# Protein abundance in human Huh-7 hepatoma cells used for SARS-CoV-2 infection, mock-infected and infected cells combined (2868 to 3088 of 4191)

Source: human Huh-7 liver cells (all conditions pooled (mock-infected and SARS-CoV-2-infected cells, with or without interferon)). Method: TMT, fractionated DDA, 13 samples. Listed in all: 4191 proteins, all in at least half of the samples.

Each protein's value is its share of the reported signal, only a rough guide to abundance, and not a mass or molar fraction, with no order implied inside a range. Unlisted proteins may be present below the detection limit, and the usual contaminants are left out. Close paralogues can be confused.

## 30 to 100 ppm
gene_name	accession
ACACA	Q13085
ACSF2	Q96CM8
ASMTL	O95671
B3GAT3	O94766
BAZ2A	Q9UIF9
CORO2A	Q92828
CRIPT	Q9P021
DDC	P20711
DDX51	Q8N8A6
DNPH1	O43598
DPP9	Q86TI2
EMC1	Q8N766
ERMP1	Q7Z2K6
FAHD1	Q6P587
FAM151A	Q8WW52
FIS1	Q9Y3D6
GID8	Q9NWU2
GINS3	Q9BRX5
GUK1	Q16774
ILVBL	A1L0T0
INTS13	Q9NVM9
ITGA9	Q13797
ITIH2	P19823
KRI1	Q8N9T8
LARS2	Q15031
LEO1	Q8WVC0
LSM1	O15116
MAK16	Q9BXY0
MKKS	Q9HB66
MRPL50	Q8N5N7
MTHFS	P49914
NCKAP1	Q9Y2A7
NLE1	Q9NVX2
NUDT1	P36639
NUDT16	Q96DE0
NUP133	Q8WUM0
PCYOX1	Q9UHG3
PDRG1	Q9NUG6
PFKM	P08237
PIP4K2B/PIP4K2A	P78356
PITHD1	Q9GZP4
PLEKHA7	Q6IQ23
PPIL2	Q13356
PPM1A	P35813
PRRC2B	Q5JSZ5
PSMG2	Q969U7
PYCR3	Q53H96
RFC5	P40937
RPL37	P61927
RRAGA/RRAGB	Q7L523
RTCA	O00442
SCARB2	Q14108
SCYL2	Q6P3W7
SMARCA1	P28370
SNRPE	P62304
SNX8	Q9Y5X2
SP3	Q02447
STX8	Q9UNK0
SULF2	Q8IWU5
TAOK1	Q7L7X3
TBL1X/TBL1Y	O60907
TIMM8B	Q9Y5J9
TMEM120A	Q9BXJ8
TST	Q16762
TXNDC9	O14530
UBE2L6	O14933
UBE2V2	Q15819
UCHL1	P09936
WDR82	Q6UXN9
ZCCHC17	Q9NP64

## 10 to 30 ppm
gene	protein_id
AACS	Q86V21
ACAD8	Q9UKU7
ADO	Q96SZ5
ANKS1A	Q92625
APLP2	Q06481
APOC1	K7ELM9
ATRX	P46100
BORCS6	Q96GS4
BST2	Q10589
BUD31	P41223
C18orf21	Q32NC0
C19orf25	Q9UFG5
C1orf122	Q6ZSJ8
C1orf52	Q8N6N3
CARS2	Q9HA77
CBFB	Q13951
CBL	P22681
CDC26	Q8NHZ8
CDCA8	Q53HL2
CHD2	O14647
CLU	P10909
COMMD3	Q9UBI1
CPD	O75976
CRELD2	Q6UXH1
CSNK1A1/CSNK1A1L	P48729
CTSV/CTSK	O60911
CUL4B	Q13620
CWC15	Q9P013
CWC27	Q6UX04
DDRGK1	Q96HY6
DLGAP5	Q15398
DOHH	Q9BU89
DR1	Q01658
EIF2B5	Q13144
ENDOD1	O94919
EXOSC3	Q9NQT5
EXOSC8	Q96B26
FAH	P16930
FAM91A1	Q658Y4
FCHSD1	Q86WN1
FKBP1B	P68106
FNDC3B	Q53EP0
FRG1	Q14331
FTO	Q9C0B1
FUCA2	Q9BTY2
GGA1	Q9UJY5
GLYCTK	Q8IVS8
GOSR1	O95249
GSDMD	P57764
HDDC2	Q7Z4H3
HDGFL3	Q9Y3E1
HECTD1	Q9ULT8
HLA-A	P04439
HMG20A	Q9NP66
HOOK2	Q96ED9
HS1BP3	Q53T59
HSF1	Q00613
HSPBP1	Q9NZL4
INCENP	Q9NQS7
IRF9	Q00978
ISG20L2	Q9H9L3
ISOC1	Q96CN7
KPNA4	O00629
LBR	Q14739
MACROD1	Q9BQ69
MDK	P21741
MED15	Q96RN5
METTL2B/METTL2A	Q6P1Q9
MKRN2	Q9H000
MRPL55	Q7Z7F7
MRPS11	P82912
MVP	Q14764
NCBP2	P52298
NDUFS2	O75306
NDUFV2	P19404
NRDC	O43847
NXN	Q6DKJ4
OSBPL8	Q9BZF1
PDF	Q9HBH1
PHACTR2	O75167
PHLDA3	Q9Y5J5
PLK1	P53350
POLD3	Q15054
POLR2J3/POLR2J2/POLR2J	Q9H1A7
PPP6R2	O75170
PREPL	Q4J6C6
PRKCD	Q05655
PRPF38A	Q8NAV1
PURB	Q96QR8
PVR	P15151
PWP1	Q13610
RAC2	P15153
RASSF7	Q02833
RBBP9	O75884
RBIS	Q8N0T1
RBP2	P50120
RBPMS	Q93062
RDH13	Q8NBN7
RELA	Q04206
REPS1	Q96D71
RPRD2	Q5VT52
RPS29	P62273
RPS6KA3	P51812
RTF2	Q9BY42
SACM1L	Q9NTJ5
SCCPDH	Q8NBX0
SCO1	O75880
SDSL	Q96GA7
SH3KBP1	Q96B97
SHPK	Q9UHJ6
SLC38A10	Q9HBR0
SLC4A2	P04920
SLX9	Q9NSI2
SMARCD1	Q96GM5
SMYD5	Q6GMV2
SP100	P23497
SPIN1	Q9Y657
SPOUT1	Q5T280
SRFBP1	Q8NEF9
SRGAP2/SRGAP2B	O75044
SRPK2	P78362
STK4	Q13043
STUB1	Q9UNE7
STXBP6	Q8NFX7
SYTL2	Q9HCH5
TACC2	O95359
TAPBP	O15533
TBC1D9B	Q66K14
TFB1M	Q8WVM0
TIMM29	Q9BSF4
TMEM43	Q9BTV4
TMTC3	Q6ZXV5
TRIM26	Q12899
TRIM47	Q96LD4
TRIM71	Q2Q1W2
TTC19	Q6DKK2
UNC119	Q13432
USP36	Q9P275
VMA22	Q96NT0
VPS26A	O75436
WDR33	Q9C0J8
WDR73	Q6P4I2
WFS1	O76024
YRDC	Q86U90
YTHDF2	Q9Y5A9
ZCCHC3	Q9NUD5
ZFAND1	Q8TCF1
ZFP36L2	P47974
ZNF579	Q8NAF0
ZNHIT6	Q9NWK9
ZSCAN2	Q7Z7L9